== Brassica oleracea A0A0D3C143 – PLAT domain-containing protein ==

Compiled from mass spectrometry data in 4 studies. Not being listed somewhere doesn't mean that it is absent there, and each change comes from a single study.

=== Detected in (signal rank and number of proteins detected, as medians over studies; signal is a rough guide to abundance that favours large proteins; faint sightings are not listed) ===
* fermented cabbage (microbial community with Brassica oleracea) [rank 33 of 1000 (1 study)]
* leaf [rank 300 of 5200 (1 study)]

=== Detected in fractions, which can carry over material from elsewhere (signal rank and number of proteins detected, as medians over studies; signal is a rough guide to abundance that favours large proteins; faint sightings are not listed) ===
* apoplast, extracellular vesicles [rank 84 of 890 (1 study)]
* oral secretion, regurgitant (Pieris brassicae with Brassica oleracea) [rank 73 of 480 (1 study)]